Glutathione peroxidase (gpx1b) in Danio rerio [A0A8M1N295]

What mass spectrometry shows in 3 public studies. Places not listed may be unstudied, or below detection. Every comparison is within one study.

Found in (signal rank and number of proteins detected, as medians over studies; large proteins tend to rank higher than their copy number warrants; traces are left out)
  gut | no. 320 of 480 (1 study)
  sperm | no. 1300 of 4700 (1 study)
  liver | no. 3100 of 5200 (1 study)